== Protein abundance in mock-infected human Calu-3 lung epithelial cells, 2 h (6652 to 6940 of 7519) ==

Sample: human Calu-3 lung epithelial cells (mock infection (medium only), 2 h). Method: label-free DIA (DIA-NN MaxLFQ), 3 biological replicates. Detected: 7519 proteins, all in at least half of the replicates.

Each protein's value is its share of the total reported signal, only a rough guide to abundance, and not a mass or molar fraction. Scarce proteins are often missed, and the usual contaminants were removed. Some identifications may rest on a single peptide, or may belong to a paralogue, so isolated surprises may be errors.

Symbol,Description,Abundance (ppm),Seen in
SLC5A3,Sodium/myo-inositol cotransporter,5.4,2/3
CDCA7L,Cell division cycle-associated 7-like protein,5.4,3/3
CCDC88A,Girdin,5.4,3/3
METTL21A,Protein N-lysine methyltransferase METTL21A,5.4,3/3
PKMYT1,Membrane-associated tyrosine- and threonine-specific cdc2-inhibitory kinase,5.4,3/3
BASP1,Brain acid soluble protein 1,5.4,3/3
IFT74,Intraflagellar transport protein 74 homolog,5.4,3/3
STXBP1,Syntaxin-binding protein 1,5.4,3/3
CAVIN3,Caveolae-associated protein 3,5.4,3/3
FKBPL,FK506-binding protein-like,5.4,3/3
USH1C,Harmonin,5.4,3/3
WDR91,WD repeat-containing protein 91,5.4,3/3
ARMCX5,Armadillo repeat-containing X-linked protein 5,5.4,3/3
WDFY3,WD repeat and FYVE domain-containing protein 3,5.4,2/3
MPP3,MAGUK p55 subfamily member 3,5.4,3/3
PRMT6,Protein arginine N-methyltransferase 6,5.4,3/3
NECTIN1,Nectin-1,5.4,2/3
INTS2,Integrator complex subunit 2,5.3,3/3
ALKBH3,Alpha-ketoglutarate-dependent dioxygenase alkB homolog 3,5.3,2/3
CGREF1,Cell growth regulator with EF hand domain protein 1,5.3,3/3
ADIPOR1,Adiponectin receptor protein 1,5.3,3/3
USP43,Ubiquitin carboxyl-terminal hydrolase 43,5.3,3/3
DHX58,ATP-dependent RNA helicase DHX58,5.3,3/3
PRPF18,Pre-mRNA-splicing factor 18,5.3,3/3
ANAPC16,Anaphase-promoting complex subunit 16,5.3,2/3
SMPD1,Sphingomyelin phosphodiesterase,5.3,3/3
CDKL5,Cyclin-dependent kinase-like 5,5.3,3/3
PIAS3,E3 SUMO-protein ligase PIAS3,5.3,2/3
PTEN,"Phosphatidylinositol 3,4,5-trisphosphate 3-phosphatase and dual-specificity protein phosphatase PTEN",5.3,3/3
NSUN6,tRNA (cytosine(72)-C(5))-methyltransferase NSUN6,5.3,3/3
TCP11L1,T-complex protein 11-like protein 1,5.3,3/3
HYCC1,Hyccin,5.3,3/3
ARNT,Aryl hydrocarbon receptor nuclear translocator,5.3,3/3
RAD51C,DNA repair protein RAD51 homolog 3,5.3,3/3
IL6ST,Interleukin-6 receptor subunit beta,5.3,3/3
GBP3,Guanylate-binding protein 3,5.3,3/3
DROSHA,Ribonuclease 3,5.3,3/3
TCEAL1,Transcription elongation factor A protein-like 1,5.3,2/3
FASTKD1,"FAST kinase domain-containing protein 1, mitochondrial",5.3,3/3
OAS1,2'-5'-oligoadenylate synthase 1,5.2,2/3
RASSF3,Ras association domain-containing protein 3,5.2,3/3
CCDC117,Coiled-coil domain-containing protein 117,5.2,3/3
SSNA1,Microtubule nucleation factor SSNA1,5.2,3/3
CENPU,Centromere protein U,5.2,3/3
SLC2A10,"Solute carrier family 2, facilitated glucose transporter member 10",5.2,3/3
MXRA7,Matrix-remodeling-associated protein 7,5.2,3/3
IDS,Iduronate 2-sulfatase,5.2,3/3
SLC25A35,Solute carrier family 25 member 35,5.2,3/3
SLC34A2,Sodium-dependent phosphate transport protein 2B,5.2,3/3
ZKSCAN1,Zinc finger protein with KRAB and SCAN domains 1,5.2,3/3
DTNA,Dystrobrevin alpha,5.2,3/3
RXYLT1,Ribitol-5-phosphate xylosyltransferase 1,5.2,3/3
GPATCH11,G patch domain-containing protein 11,5.2,3/3
DEPDC1B,DEP domain-containing protein 1B,5.2,3/3
EPG5,Ectopic P granules protein 5 homolog,5.2,3/3
LDHD,"Probable D-lactate dehydrogenase, mitochondrial",5.2,3/3
CPEB4,Cytoplasmic polyadenylation element-binding protein 4,5.2,3/3
SS18,Protein SSXT,5.2,3/3
SUPT20H,Transcription factor SPT20 homolog,5.2,3/3
ZBTB11,Zinc finger and BTB domain-containing protein 11,5.2,3/3
PUSL1,tRNA pseudouridine synthase-like 1,5.2,3/3
OGFRL1,Opioid growth factor receptor-like protein 1,5.2,3/3
CRIPT,Cysteine-rich PDZ-binding protein,5.2,3/3
MPLKIP,M-phase-specific PLK1-interacting protein,5.2,3/3
ZDHHC14,Palmitoyltransferase ZDHHC14,5.2,2/3
BOLA1,BolA-like protein 1,5.1,3/3
PPP3CC,Serine/threonine-protein phosphatase 2B catalytic subunit gamma isoform,5.1,3/3
SFMBT1,Scm-like with four MBT domains protein 1,5.1,3/3
ST3GAL4,"CMP-N-acetylneuraminate-beta-galactosamide-alpha-2,3-sialyltransferase 4",5.1,3/3
SUSD6,Sushi domain-containing protein 6,5.1,3/3
WASF3,Actin-binding protein WASF3,5.1,2/3
CDC34,Ubiquitin-conjugating enzyme E2 R1,5.1,3/3
SP2,Transcription factor Sp2,5.1,3/3
GDE1,Glycerophosphodiester phosphodiesterase 1,5.1,3/3
UNC13B,Protein unc-13 homolog B,5.1,3/3
ARL14,ADP-ribosylation factor-like protein 14,5.1,3/3
DFFB,DNA fragmentation factor subunit beta,5.1,3/3
ASH1L,Histone-lysine N-methyltransferase ASH1L,5.1,3/3
TRAM2,Translocating chain-associated membrane protein 2,5.1,3/3
ABHD17B,Alpha/beta hydrolase domain-containing protein 17B,5.1,3/3
MFSD5,Molybdate-anion transporter,5.1,3/3
BLOC1S6,Biogenesis of lysosome-related organelles complex 1 subunit 6,5.1,3/3
NEDD8,Ubiquitin-like protein NEDD8,5.1,3/3
NHSL1,NHS-like protein 1,5.1,3/3
CLN3,Battenin,5.1,3/3
MRNIP,MRN complex-interacting protein,5.1,3/3
TMEM120B,Transmembrane protein 120B,5,3/3
KIAA0753,Protein moonraker,5,2/3
C1orf52,UPF0690 protein C1orf52,5,2/3
NCS1,Neuronal calcium sensor 1,5,3/3
KLHL25,Kelch-like protein 25,5,3/3
PAPOLG,Poly(A) polymerase gamma,5,3/3
FLCN,Folliculin,5,3/3
EEIG1,Early estrogen-induced gene 1 protein,5,3/3
EPHA1,Ephrin type-A receptor 1,5,3/3
FBXO11,F-box only protein 11,5,3/3
PLPP1,Phospholipid phosphatase 1,5,3/3
MBIP,MAP3K12-binding inhibitory protein 1,5,3/3
TAF12,Transcription initiation factor TFIID subunit 12,5,2/3
PLXNB1,Plexin-B1,5,3/3
FAAH,Fatty-acid amide hydrolase 1,5,3/3
POLD4,DNA polymerase delta subunit 4,5,2/3
FBXL19,F-box/LRR-repeat protein 19,5,3/3
TUBB2B,Tubulin beta-2B chain,5,3/3
EPHB2,Ephrin type-B receptor 2,5,3/3
FAM221A,Protein FAM221A,5,3/3
LYRM4,LYR motif-containing protein 4,5,3/3
ANKRD50,Ankyrin repeat domain-containing protein 50,5,3/3
TAF8,Transcription initiation factor TFIID subunit 8,5,3/3
NFAT5,Nuclear factor of activated T-cells 5,4.9,3/3
PIGQ,Phosphatidylinositol N-acetylglucosaminyltransferase subunit Q,4.9,3/3
INTS8,Integrator complex subunit 8,4.9,3/3
HDAC8,Histone deacetylase 8,4.9,3/3
F10,Coagulation factor X,4.9,3/3
SIAE,Sialate O-acetylesterase,4.9,3/3
MED10,Mediator of RNA polymerase II transcription subunit 10,4.9,3/3
PLCD1,"1-phosphatidylinositol 4,5-bisphosphate phosphodiesterase delta-1",4.9,3/3
PTK6,Protein-tyrosine kinase 6,4.9,2/3
SNAP47,Synaptosomal-associated protein 47,4.9,3/3
CDCA7,Cell division cycle-associated protein 7,4.9,3/3
ASPM,Abnormal spindle-like microcephaly-associated protein,4.9,3/3
R3HDM4,R3H domain-containing protein 4,4.9,3/3
NUDT18,8-oxo-dGDP phosphatase NUDT18,4.9,3/3
HEXIM2,Protein HEXIM2,4.9,3/3
STON2,Stonin-2,4.9,3/3
TRIM44,Tripartite motif-containing protein 44,4.9,3/3
MRPL57,Large ribosomal subunit protein mL63,4.9,3/3
CDCA2,Cell division cycle-associated protein 2,4.9,3/3
PIAS4,E3 SUMO-protein ligase PIAS4,4.9,3/3
KCTD12,BTB/POZ domain-containing protein KCTD12,4.9,3/3
AP5Z1,AP-5 complex subunit zeta-1,4.9,3/3
DOLK,Dolichol kinase,4.9,3/3
PISD,"Phosphatidylserine decarboxylase proenzyme, mitochondrial",4.9,3/3
RPS6KB1,Ribosomal protein S6 kinase beta-1,4.9,2/3
FAM89B,Leucine repeat adapter protein 25,4.9,2/3
INO80,Chromatin-remodeling ATPase INO80,4.9,3/3
TANGO6,Transport and Golgi organization protein 6 homolog,4.8,3/3
MED13,Mediator of RNA polymerase II transcription subunit 13,4.8,3/3
SECISBP2,Selenocysteine insertion sequence-binding protein 2,4.8,3/3
EEF1AKMT2,EEF1A lysine methyltransferase 2,4.8,3/3
TPST2,Protein-tyrosine sulfotransferase 2,4.8,3/3
BTBD2,BTB/POZ domain-containing protein 2,4.8,3/3
NMRK1,Nicotinamide riboside kinase 1,4.8,3/3
HAUS7,HAUS augmin-like complex subunit 7,4.8,2/3
CPNE7,Copine-7,4.8,3/3
RAB17,Ras-related protein Rab-17,4.8,3/3
TLK1,Serine/threonine-protein kinase tousled-like 1,4.8,3/3
BCL2L12,Bcl-2-like protein 12,4.8,3/3
TAB3,TGF-beta-activated kinase 1 and MAP3K7-binding protein 3,4.8,3/3
GPR180,Integral membrane protein GPR180,4.8,3/3
LRRN1,Leucine-rich repeat neuronal protein 1,4.8,3/3
FZD2,Frizzled-2,4.8,2/3
PPT2,Lysosomal thioesterase PPT2,4.8,3/3
CAB39L,Calcium-binding protein 39-like,4.8,2/3
TMEM184B,Transmembrane protein 184B,4.8,3/3
CDC42EP3,Cdc42 effector protein 3,4.8,2/3
COL1A1,Collagen alpha-1(I) chain,4.8,3/3
PDK2,"[Pyruvate dehydrogenase (acetyl-transferring)] kinase isozyme 2, mitochondrial",4.8,3/3
TMEM186,Transmembrane protein 186,4.7,3/3
PMM1,Phosphomannomutase 1,4.7,3/3
WDR20,WD repeat-containing protein 20,4.7,3/3
FBRS,Probable fibrosin-1,4.7,3/3
TNFSF10,Tumor necrosis factor ligand superfamily member 10,4.7,3/3
PIKFYVE,1-phosphatidylinositol 3-phosphate 5-kinase,4.7,2/3
TRIAP1,TP53-regulated inhibitor of apoptosis 1,4.7,3/3
HDAC9,Histone deacetylase 9,4.7,3/3
RBM41,RNA-binding protein 41,4.7,3/3
MED22,Mediator of RNA polymerase II transcription subunit 22,4.7,3/3
USP54,Ubiquitin carboxyl-terminal hydrolase 54,4.7,3/3
ARL4C,ADP-ribosylation factor-like protein 4C,4.7,3/3
CCDC71L,Coiled-coil domain-containing protein 71L,4.7,3/3
BANP,Protein BANP,4.7,3/3
FBXO9,F-box only protein 9,4.7,2/3
PCNT,Pericentrin,4.7,3/3
BLM,RecQ-like DNA helicase BLM,4.7,3/3
METAP1D,"Methionine aminopeptidase 1D, mitochondrial",4.7,2/3
ZNF574,Zinc finger protein 574,4.6,3/3
GNPTAB,N-acetylglucosamine-1-phosphotransferase subunits alpha/beta,4.6,3/3
DCP2,m7GpppN-mRNA hydrolase,4.6,3/3
FDX2,"Ferredoxin-2, mitochondrial",4.6,3/3
COX19,Cytochrome c oxidase assembly protein COX19,4.6,2/3
FOXJ2,Forkhead box protein J2,4.6,3/3
CEP97,Centrosomal protein of 97 kDa,4.6,3/3
COL6A3,Collagen alpha-3(VI) chain,4.6,3/3
FAM184A,Protein FAM184A,4.6,3/3
BLZF1,Golgin-45,4.6,3/3
MADD,MAP kinase-activating death domain protein,4.6,2/3
CBX4,E3 SUMO-protein ligase CBX4,4.6,3/3
SMARCAD1,SWI/SNF-related matrix-associated actin-dependent regulator of chromatin subfamily A containing DEAD/H box 1,4.6,3/3
MTFR1,Mitochondrial fission regulator 1,4.6,3/3
KRT20,"Keratin, type I cytoskeletal 20",4.6,3/3
ARL5B,ADP-ribosylation factor-like protein 5B,4.6,3/3
IFRD1,Interferon-related developmental regulator 1,4.5,3/3
YDJC,Carbohydrate deacetylase,4.5,3/3
WIF1,Wnt inhibitory factor 1,4.5,2/3
NPRL2,GATOR1 complex protein NPRL2,4.5,2/3
KIF13A,Kinesin-like protein KIF13A,4.5,3/3
ATF7,Cyclic AMP-dependent transcription factor ATF-7,4.5,2/3
RRAGC,Ras-related GTP-binding protein C,4.5,3/3
MCRS1,Microspherule protein 1,4.5,3/3
GABPB1,GA-binding protein subunit beta-1,4.5,2/3
SPMIP1,Protein SPMIP1,4.5,3/3
MKNK1,MAP kinase-interacting serine/threonine-protein kinase 1,4.5,2/3
MMS22L,Protein MMS22-like,4.5,3/3
ETV3,ETS translocation variant 3,4.5,3/3
SIX4,Homeobox protein SIX4,4.5,3/3
SIN3B,Paired amphipathic helix protein Sin3b,4.5,3/3
ZBTB9,Zinc finger and BTB domain-containing protein 9,4.5,2/3
MAP4K3,Mitogen-activated protein kinase kinase kinase kinase 3,4.5,3/3
LRCH1,Leucine-rich repeat and calponin homology domain-containing protein 1,4.5,3/3
TMEM45B,Transmembrane protein 45B,4.5,3/3
AGGF1,Angiogenic factor with G patch and FHA domains 1,4.5,3/3
RAB5IF,GEL complex subunit OPTI,4.5,3/3
SLC11A2,Natural resistance-associated macrophage protein 2,4.4,2/3
PLXNA3,Plexin-A3,4.4,3/3
FUT4,"Alpha-(1,3)-fucosyltransferase 4",4.4,3/3
IFT20,Intraflagellar transport protein 20 homolog,4.4,3/3
CTDSPL2,CTD small phosphatase-like protein 2,4.4,3/3
WDR35,WD repeat-containing protein 35,4.4,3/3
CMTM8,CKLF-like MARVEL transmembrane domain-containing protein 8,4.4,3/3
SENP6,Sentrin-specific protease 6,4.4,3/3
HAUS3,HAUS augmin-like complex subunit 3,4.4,3/3
CNOT6,CCR4-NOT transcription complex subunit 6,4.4,2/3
CDKN1B,Cyclin-dependent kinase inhibitor 1B,4.4,3/3
SENP7,Sentrin-specific protease 7,4.4,3/3
SNX29,Sorting nexin-29,4.4,2/3
BRD7,Bromodomain-containing protein 7,4.4,3/3
DCP1B,mRNA-decapping enzyme 1B,4.4,3/3
PRKD1,Serine/threonine-protein kinase D1,4.4,3/3
MAPKAPK5,MAP kinase-activated protein kinase 5,4.4,3/3
BORCS6,BLOC-1-related complex subunit 6,4.4,3/3
TFE3,Transcription factor E3,4.4,3/3
PHF20L1,PHD finger protein 20-like protein 1,4.4,3/3
ALKBH1,Nucleic acid dioxygenase ALKBH1,4.4,3/3
PHETA1,Sesquipedalian-1,4.4,2/3
AURKB,Aurora kinase B,4.4,3/3
TMEM237,Transmembrane protein 237,4.4,3/3
PUS7L,Pseudouridylate synthase PUS7L,4.4,3/3
PPP2R2D,Serine/threonine-protein phosphatase 2A 55 kDa regulatory subunit B delta isoform,4.3,3/3
DNMBP,Dynamin-binding protein,4.3,3/3
ZZZ3,ZZ-type zinc finger-containing protein 3,4.3,3/3
C15orf39,Uncharacterized protein C15orf39,4.3,3/3
EDEM2,ER degradation-enhancing alpha-mannosidase-like protein 2,4.3,3/3
CKS2,Cyclin-dependent kinases regulatory subunit 2,4.3,2/3
PHYHIP,Phytanoyl-CoA hydroxylase-interacting protein,4.3,2/3
SSX2IP,Afadin- and alpha-actinin-binding protein,4.3,3/3
KCTD3,BTB/POZ domain-containing protein KCTD3,4.3,3/3
KDM2B,Lysine-specific demethylase 2B,4.3,3/3
SREK1IP1,Protein SREK1IP1,4.3,2/3
MYO5A,Unconventional myosin-Va,4.3,2/3
CEP250,Centrosome-associated protein CEP250,4.3,3/3
SRD5A3,Polyprenal reductase,4.3,3/3
KNSTRN,Small kinetochore-associated protein,4.3,3/3
LIPT2,"Octanoyl-[acyl-carrier-protein]:protein N-octanoyltransferase LIPT2, mitochondrial",4.3,3/3
EAPP,E2F-associated phosphoprotein,4.3,3/3
SH2B1,SH2B adapter protein 1,4.3,3/3
ZNF48,Zinc finger protein 48,4.3,2/3
POLE2,DNA polymerase epsilon subunit 2,4.3,3/3
TLCD1,TLC domain-containing protein 1,4.3,3/3
FRMD6,FERM domain-containing protein 6,4.3,3/3
IGSF8,Immunoglobulin superfamily member 8,4.3,3/3
MEX3C,RNA-binding E3 ubiquitin-protein ligase MEX3C,4.2,3/3
NEO1,Neogenin,4.2,3/3
PAAT,ATPase PAAT,4.2,2/3
ALAS1,"5-aminolevulinate synthase, non-specific, mitochondrial",4.2,3/3
MGA,MAX gene-associated protein,4.2,3/3
FBH1,F-box DNA helicase 1,4.2,2/3
RAB6B,Ras-related protein Rab-6B,4.2,2/3
TMEM248,Transmembrane protein 248,4.2,3/3
ATL1,Atlastin-1,4.2,3/3
BLTP3B,Bridge-like lipid transfer protein family member 3B,4.2,3/3
INPP5K,Inositol polyphosphate 5-phosphatase K,4.2,3/3
ATF2,Cyclic AMP-dependent transcription factor ATF-2,4.2,3/3
SLC35C2,Solute carrier family 35 member C2,4.2,3/3
SPP2,Secreted phosphoprotein 24,4.2,3/3
CFAP298,Cilia- and flagella-associated protein 298,4.2,3/3
STXBP4,Syntaxin-binding protein 4,4.2,3/3
WDR81,WD repeat-containing protein 81,4.2,3/3
PROSER3,Proline and serine-rich protein 3,4.2,3/3
SHQ1,Protein SHQ1 homolog,4.2,3/3
CDK10,Cyclin-dependent kinase 10,4.1,3/3
ZBTB2,Zinc finger and BTB domain-containing protein 2,4.1,3/3
KAT6A,Histone acetyltransferase KAT6A,4.1,3/3
PPP1R3B,Protein phosphatase 1 regulatory subunit 3B,4.1,3/3
CD99L2,CD99 antigen-like protein 2,4.1,3/3
SLCO4A1,Solute carrier organic anion transporter family member 4A1,4.1,2/3
GMCL2,Germ cell-less protein-like 2,4.1,2/3
BCL9,B-cell CLL/lymphoma 9 protein,4.1,3/3
MXI1,Max-interacting protein 1,4.1,2/3